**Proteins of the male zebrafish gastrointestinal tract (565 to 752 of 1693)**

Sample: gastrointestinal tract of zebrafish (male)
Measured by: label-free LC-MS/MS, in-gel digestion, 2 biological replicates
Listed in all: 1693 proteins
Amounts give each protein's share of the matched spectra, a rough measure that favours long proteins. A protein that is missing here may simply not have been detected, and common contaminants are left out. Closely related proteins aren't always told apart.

LOC103910098 Complement C1q-like protein 3 [0.041%]
txnrd2.2 thioredoxin-disulfide reductase (NADPH) [0.041%]
aldh6a1 Methylmalonate-semialdehyde/malonate-semialdehyde dehydrogenase [acylating], mitochondrial [0.041%]
ywhaqb 14-3-3 protein theta [0.041%]
ephx1 Epoxide hydrolase [0.04%]
ighd Ig mu chain C region membrane-bound form isoform X1 [0.04%]
api5 Apoptosis inhibitor 5 [0.04%]
vil1 Villin-1 [0.04%]
rps25 Small ribosomal subunit protein eS25 [0.04%]
cav1 Caveolin [0.04%]
ehhadh Peroxisomal bifunctional enzyme [0.04%]
ppp6r3 Serine/threonine-protein phosphatase 6 regulatory subunit 3 isoform X1 [0.04%]
mtor Serine/threonine-protein kinase TOR [0.04%]
aldh9a1a 4-trimethylaminobutyraldehyde dehydrogenase A [0.04%]
ifi44f4 Uncharacterized protein isoform X1 [0.039%]
xpo7 Exportin-7 isoform X1 [0.039%]
ndufs3 NADH dehydrogenase [ubiquinone] iron-sulfur protein 3, mitochondrial [0.039%]
ogdha 2-oxoglutarate dehydrogenase complex component E1 [0.039%]
fh Fumarate hydratase, mitochondrial [0.039%]
rps2 Small ribosomal subunit protein uS5 [0.039%]
ccs Copper chaperone for superoxide dismutase isoform X1 [0.039%]
usp24 Ubiquitin carboxyl-terminal hydrolase 24 [0.039%]
pkma Pyruvate kinase PKM isoform X2 [0.039%]
fgb Fibrinogen beta chain [0.039%]
atp6v1aa H(+)-transporting two-sector ATPase [0.039%]
phb Prohibitin 1 isoform X1 [0.039%]
mfn1b Mitofusin-1b isoform X1 [0.039%]
rps7 Small ribosomal subunit protein eS7 [0.039%]
ppiaa Peptidyl-prolyl cis-trans isomerase [0.039%]
pfn1 Profilin [0.039%]
si:dkey-21e2.10 Duodenase-1 [0.039%]
rpz5 Rapunzel 5 [0.039%]
rtn4b Reticulon [0.039%]
rps3a Small ribosomal subunit protein eS1 [0.039%]
cap1 Adenylyl cyclase-associated protein [0.039%]
si:ch211-132g1.3 Uncharacterized protein si:ch211-132g1.3 isoform X1 [0.038%]
gfpt2 glutamine--fructose-6-phosphate transaminase (isomerizing) [0.038%]
itgb1a Integrin beta [0.038%]
aldoaa Fructose-bisphosphate aldolase [0.038%]
hpd 4-hydroxyphenylpyruvate dioxygenase [0.038%]
cct6a Chaperonin-containing TCP1, subunit 6A (zeta 1) [0.038%]
art4 NAD(P)(+)--arginine ADP-ribosyltransferase [0.038%]
ckap5 Cytoskeleton-associated protein 5 isoform X1 [0.038%]
ap2b1 AP complex subunit beta [0.037%]
mansc1 MANSC domain-containing protein 1 isoform X1 [0.037%]
psma1 Proteasome subunit alpha type [0.037%]
psmc5 26S proteasome regulatory subunit 8 [0.037%]
nipbla Nipped-B-like protein A [0.037%]
lrba Neurobeachin [0.037%]
ube4b Ubiquitin conjugation factor E4 B [0.037%]
nars1 Asparagine--tRNA ligase, cytoplasmic [0.037%]
si:dkey-58f10.12 Uncharacterized protein LOC100332352 [0.037%]
akr1a1a Aldo-keto reductase family 1 member A1-A [0.037%]
tap2a ABC-type antigen peptide transporter [0.037%]
clic5b Chloride intracellular channel protein [0.037%]
sult6b1 Sulfotransferase 6B1 [0.037%]
prpf39 Pre-mRNA-processing factor 39 [0.037%]
gps1 COP9 signalosome complex subunit 1 isoform X1 [0.037%]
me2 NAD-dependent malic enzyme, mitochondrial isoform X1 [0.037%]
ca2 Carbonic anhydrase 2 isoform X1 [0.037%]
mov10b.1 Putative helicase mov-10-B.1 [0.036%]
apoc1 Apolipoprotein C-I [0.036%]
slc25a10b Mitochondrial dicarboxylate carrier [0.036%]
psmd7 26S proteasome non-ATPase regulatory subunit 7 [0.036%]
rpn1 Dolichyl-diphosphooligosaccharide--protein glycosyltransferase subunit 1 [0.036%]
itgb2 Integrin beta [0.036%]
im:7148473 Uncharacterized protein LOC767645 [0.036%]
epdl1 Ependymin-like 1 [0.036%]
sgpl1 sphinganine-1-phosphate aldolase [0.036%]
LOC101882795 Uncharacterized protein isoform X1 [0.036%]
rpl6 Large ribosomal subunit protein eL6 [0.036%]
timm13 Mitochondrial import inner membrane translocase subunit Tim13 [0.036%]
tufm Elongation factor Tu [0.036%]
casp6a Caspase-6 [0.036%]
tsn Translin [0.036%]
mau2 MAU2 chromatid cohesion factor homolog isoform X1 [0.036%]
tuba5 Tubulin alpha chain [0.036%]
cd81a Tetraspanin [0.036%]
zgc:173729 Serpin B6 [0.036%]
cat Catalase [0.036%]
sacm1lb Phosphatidylinositol-3-phosphatase SAC1-B [0.036%]
hbaa2 Hemoglobin, alpha adult 2 isoform X1 [0.036%]
cdaa Cytidine deaminase [0.036%]
nsfb Vesicle-fusing ATPase [0.036%]
ezra Ezrin a [0.036%]
ndufv1 NADH dehydrogenase [ubiquinone] flavoprotein 1, mitochondrial [0.036%]
tkfc Triokinase/FMN cyclase [0.036%]
sqor Sulfide:quinone oxidoreductase, mitochondrial [0.036%]
cyp2k22 Cytochrome P450 2K22 [0.036%]
ugt1a2 UDP-glucuronosyltransferase [0.036%]
nap1l1 Nucleosome assembly protein 1-like 1 isoform X1 [0.036%]
si:ch211-127i16.2 Amine oxidase [0.036%]
acp5b Tartrate-resistant acid phosphatase type 5 [0.036%]
fbp1b Fructose-1,6-bisphosphatase 1 [0.036%]
tpt1 Translationally-controlled tumor protein homolog [0.036%]
eif4g1b Eukaryotic translation initiation factor 4 gamma 1-like isoform X1 [0.036%]
itih3b.2 Uncharacterized protein isoform X1 [0.036%]
hadhab Trifunctional enzyme subunit alpha, mitochondrial [0.036%]
anxa2b Annexin [0.036%]
rplp0 Large ribosomal subunit protein uL10 [0.036%]
si:ch1073-13h15.3 Inactive all-trans-retinol 13,14-reductase-like [0.036%]
olfm4.2 Olfactomedin-4 isoform X1 [0.036%]
gsta.1 Glutathione S-transferase, alpha tandem duplicate 1 isoform X1 [0.036%]
me3 Malic enzyme [0.036%]
LOC101887092 DnaJ homolog subfamily C member 13 isoform X3 [0.036%]
bcat2 Branched-chain-amino-acid aminotransferase, mitochondrial isoform X1 [0.036%]
rpl4 Ribosomal protein L4 [0.036%]
ppp6r2b Serine/threonine-protein phosphatase 6 regulatory subunit 2 isoform X1 [0.036%]
psma8 Proteasome subunit alpha type [0.036%]
atp6v1c1a V-type proton ATPase subunit C 1-A [0.036%]
aamp Angio-associated migratory cell protein [0.035%]
cpe Carboxypeptidase E [0.034%]
erap1a Aminopeptidase [0.034%]
prep Prolyl endopeptidase isoform X1 [0.034%]
ppp5c Serine/threonine-protein phosphatase [0.034%]
ifi44a8 Interferon-induced protein 44 [0.034%]
papola polynucleotide adenylyltransferase [0.033%]
gdi2 Rab GDP dissociation inhibitor [0.033%]
anxa13 Annexin [0.033%]
gpx4b Glutathione peroxidase [0.033%]
sod3a Extracellular superoxide dismutase [0.033%]
asns Asparagine synthetase [glutamine-hydrolyzing] [0.033%]
tecrb Very-long-chain enoyl-CoA reductase [0.033%]
pdia6 Protein disulfide-isomerase A6 [0.033%]
fam49bb Family with sequence similarity 49 member Bb [0.033%]
agmo Alkylglycerol monooxygenase [0.033%]
qdpra Dihydropteridine reductase [0.033%]
prkcaa Protein kinase C [0.033%]
cul9 Cullin-9 isoform X1 [0.033%]
macroh2a2 Core histone macro-H2A.2 isoform X1 [0.033%]
apmap Adipocyte plasma membrane-associated protein [0.033%]
nampt1 Nicotinamide phosphoribosyltransferase [0.033%]
acsl4a long-chain-fatty-acid--CoA ligase [0.033%]
cct4 T-complex protein 1 subunit delta [0.033%]
tnpo3 Transportin-3 [0.033%]
ido1 Indoleamine 2,3-dioxygenase 1 [0.033%]
tsc2 Tuberin [0.033%]
ipo9 Importin-9 [0.033%]
gbf1 Golgi-specific brefeldin A-resistance guanine nucleotide exchange factor 1 isoform X1 [0.033%]
tmed2 Transmembrane emp24 domain-containing protein 2 isoform X1 [0.033%]
hnrnpdl Heterogeneous nuclear ribonucleoprotein D-like isoform X1 [0.033%]
c3a.1 Complement C3a.1 precursor [0.033%]
mfap4.5 Microfibril-associated glycoprotein 4-like isoform X1 [0.033%]
capzb F-actin-capping protein subunit beta [0.033%]
acp1 Low molecular weight phosphotyrosine protein phosphatase [0.033%]
osbp Oxysterol-binding protein [0.033%]
sgsh N-sulfoglucosamine sulfohydrolase (sulfamidase) [0.033%]
mapk3 Mitogen-activated protein kinase 3 isoform X1 [0.033%]
suclg1 Succinate--CoA ligase [0.033%]
myo7bb Unconventional myosin-VIIa isoform X1 [0.033%]
rpl12 Large ribosomal subunit protein uL11 [0.033%]
dhdh Trans-1,2-dihydrobenzene-1,2-diol dehydrogenase [0.033%]
slc30a7 Zinc transporter 7 [0.033%]
rrp12 RRP12-like protein [0.033%]
hnrnpaba Heterogeneous nuclear ribonucleoprotein A/B [0.033%]
sdr16c5b Epidermal retinol dehydrogenase 2 [0.033%]
ugt2b6 UDP-glucuronosyltransferase [0.033%]
dpyd Dihydropyrimidine dehydrogenase [NADP(+)] [0.032%]
efhd2 EF-hand domain family, member D2 [0.032%]
pabpc1a Polyadenylate-binding protein 1A [0.032%]
rhebl1 GTP-binding protein Rheb [0.032%]
LOC100000275 1-phosphatidylinositol phosphodiesterase [0.032%]
lamp2 Lysosomal-associated membrane protein 2 [0.032%]
sigmar1 Sigma non-opioid intracellular receptor 1 [0.032%]
si:ch73-139j3.4 CD82 antigen isoform X1 [0.032%]
gdi1 Rab GDP dissociation inhibitor [0.032%]
ptpn6 Tyrosine-protein phosphatase non-receptor type [0.032%]
soul5 Heme-binding protein 1 [0.032%]
tcp1 T-complex protein 1 subunit alpha [0.032%]
pts 6-pyruvoyl tetrahydrobiopterin synthase [0.032%]
slc4a4a Solute carrier family 4 member 4a isoform X1 [0.032%]
hspd1 60 kDa heat shock protein, mitochondrial [0.032%]
rpl7a 60S ribosomal protein L7a [0.032%]
erp27 Endoplasmic reticulum resident protein 27 isoform X1 [0.032%]
si:ch211-240l19.8 Novel protein [0.032%]
clpp ATP-dependent Clp protease proteolytic subunit [0.032%]
dock2 Dedicator of cytokinesis protein 2 isoform X1 [0.032%]
eno1b phosphopyruvate hydratase [0.032%]
psmc6 26S proteasome regulatory subunit 10B [0.031%]
shmt1 Serine hydroxymethyltransferase [0.031%]
wu:fi12h07 Uncharacterized protein LOC550326 precursor [0.031%]
cyp2k16 Cytochrome P450 2K16 [0.031%]
itgav Integrin alpha V [0.031%]
cdhr5b Cadherin-related family member 5 isoform X1 [0.031%]
ttn.1 Titin isoform X1 [0.031%]
slc15a1b Solute carrier family 15 member 1b isoform X1 [0.031%]
pla2g4c Cytosolic phospholipase A2 gamma [0.03%]
gars1 Glycine--tRNA ligase [0.03%]